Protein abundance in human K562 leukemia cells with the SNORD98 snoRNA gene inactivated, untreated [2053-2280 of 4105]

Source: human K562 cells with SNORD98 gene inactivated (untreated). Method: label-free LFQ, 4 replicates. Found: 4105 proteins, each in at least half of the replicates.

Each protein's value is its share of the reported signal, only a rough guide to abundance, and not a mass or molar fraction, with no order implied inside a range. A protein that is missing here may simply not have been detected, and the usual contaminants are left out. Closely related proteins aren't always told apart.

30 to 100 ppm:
Gene name	Protein id
AAGAB	Q6PD74
AARS2	Q5JTZ9
AARSD1	Q9BTE6
ACOT9	Q9Y305
ACSL4	O60488
ACSS2	Q9NR19
ACYP1	P07311
AFG2A	Q8NB90
ALDH16A1	Q8IZ83
ALG8	Q9BVK2
AQR	O60306
ARAF	P10398
ARFGAP1	Q8N6T3
ARHGAP1	Q07960
ARHGEF1	Q92888
ARID1A	O14497
ARL3	P36405
ATOX1	O00244
ATP2A3	Q93084
ATXN2	Q99700
BMP2K	Q9NSY1
C9orf78	Q9NZ63
CAB39	Q9Y376
CASP8	Q14790
CAVIN2	O95810
CBX1	P83916
CCDC71L	Q8N9Z2
CCNB1	P14635
CDC27	P30260
CDK5	Q00535
CENPV	Q7Z7K6
CHAF1B	Q13112
CIAO1	O76071
CLPTM1L	Q96KA5
CMTR1	Q8N1G2
CNOT3	O75175
CNP	P09543
COPS8	Q99627
COX6B1	P14854
CPSF1	Q10570
CPSF4	O95639
CPT2	P23786
CSRP1	P21291
DCPS	Q96C86
DDX10	Q13206
DDX24	Q9GZR7
DDX47	Q9H0S4
DDX54	Q8TDD1
DHX38	Q92620
DNAJC10	Q8IXB1
DPF2	Q92785
DUS3L	Q96G46
EED	O75530
EFHD2	Q96C19
EHD4	Q9H223
EIF1AD	Q8N9N8
EIF2AK4	Q9P2K8
ELOVL5	Q9NYP7
EML2	O95834
EML4	Q9HC35
EPHX2	P34913
ERI3	O43414
EXOC2	Q96KP1
F11R	Q9Y624
FAM98A	Q8NCA5
FAM98B	Q52LJ0
FASTKD2	Q9NYY8
FBXO7	Q9Y3I1
FUNDC2	Q9BWH2
GALK1	P51570
GATAD2B	Q8WXI9
GCDH	Q92947
GEMIN4	P57678
GGA1	Q9UJY5
GLYR1	Q49A26
GOLGA3	Q08378
GPN1	Q9HCN4
GTF2H4	Q92759
HDGFL2	Q7Z4V5
HEXIM1	O94992
HGH1	Q9BTY7
HINT2	Q9BX68
HM13	Q8TCT9
HMGCL	P35914
HPCAL1/HPCA	P37235
HTATIP2	Q9BUP3
HTATSF1	O43719
IBA57	Q5T440
IWS1	Q96ST2
JMJD6	Q6NYC1
KDM2A	Q9Y2K7
KIDINS220	Q9ULH0
KIF14	Q15058
KLC1	Q07866
KPNA3	O00505
KPNA6/KPNA5	O60684
LARP7	Q4G0J3
LEO1	Q8WVC0
LIG3	P49916
LRRC40	Q9H9A6
LRWD1	Q9UFC0
LSM14A	Q8ND56
LSM4	Q9Y4Z0
LSS	P48449
LUC7L	Q9NQ29
MAGEB1	P43366
MAP1A	P78559
MAP3K4	Q9Y6R4
MAPRE2	Q15555
MED17	Q9NVC6
MPI	P34949
MRPL1	Q9BYD6
MRPL23	Q16540
MRPL37	Q9BZE1
MRPL4	Q9BYD3
MRPL40	Q9NQ50
MRPS2	Q9Y399
MRPS30	Q9NP92
MRPS35	P82673
MRPS5	P82675
MSMO1	Q15800
MTHFR	P42898
MTIF2	P46199
MTX1	Q13505
MYADM	Q96S97
NAPG	Q99747
NDC1	Q9BTX1
NDUFA12	Q9UI09
NDUFB8	O95169
NDUFS6	O75380
NIF3L1	Q9GZT8
NLN	Q9BYT8
NLRP2	Q9NX02
NOC4L	Q9BVI4
NOP16	Q9Y3C1
NUDT1	P36639
NUDT4	Q9NZJ9
NXF1	Q9UBU9
OGFOD1	Q8N543
OSBPL8	Q9BZF1
PAAF1	Q9BRP4
PAF1	Q8N7H5
PIGR	P01833
PKP3	Q9Y446
PLK1	P53350
PNPO	Q9NVS9
POLR2A	P24928
PPP4C	P60510
PPP4R1	Q8TF05
PRKAB1	Q9Y478
PRKCI	P41743
PSME1	Q06323
PTPN23	Q9H3S7
QTRT1	Q9BXR0
RACGAP1	Q9H0H5
RALB	P11234
RBBP6	Q7Z6E9
RBM22	Q9NW64
REPIN1	Q9BWE0
REXO4	Q9GZR2
RIC8A	Q9NPQ8
RIOK1	Q9BRS2
RNASEH2A	O75792
RNF126	Q9BV68
ROMO1	P60602
RPRD1B	Q9NQG5
RPUSD2	Q8IZ73
RSU1	Q15404
RTF1	Q92541
RWDD1	Q9H446
S100A11	P31949
SF3B6	Q9Y3B4
SIN3A	Q96ST3
SLC25A20	O43772
SLC25A22	Q9H936
SLC4A1AP	Q9BWU0
SMAP	O00193
SPAG5	Q96R06
SPATS2L	Q9NUQ6
SSX1	Q16384
STAG2	Q8N3U4
STAMBP	O95630
STIM1	Q13586
STRBP	Q96SI9
SUPT6H	Q7KZ85
TBC1D15	Q8TC07
TELO2	Q9Y4R8
TES	Q9UGI8
THOC5	Q13769
THYN1	Q9P016
TJP1	Q07157
TLE3	Q04726
TM9SF2	Q99805
TM9SF3	Q9HD45
TMCO1	Q9UM00
TMED2	Q15363
TMEM161A	Q9NX61
TMEM70	Q9BUB7
TOE1	Q96GM8
TOMM20	Q15388
TOMM34	Q15785
TOP3A	Q13472
TP53BP1	Q12888
TRIM33	Q9UPN9
TRMT1	Q9NXH9
TRMT1L	Q7Z2T5
TSC22D4	Q9Y3Q8
TSFM	P43897
TTC27	Q6P3X3
TTC4	O95801
TXNDC12	O95881
TXNRD2	Q9NNW7
UBAP2	Q5T6F2
UBE2A	P49459
UBE2G1	P62253
UBQLN2	Q9UHD9
UGDH	O60701
UNC45A	Q9H3U1
USP24	Q9UPU5
WDR44	Q5JSH3
WIPI2	Q9Y4P8
WIZ	O95785
XRCC1	P18887
YDJC	A8MPS7
YTHDF3	Q7Z739
ZC3H4	Q9UPT8
ZC3HC1	Q86WB0
ZCCHC8	Q6NZY4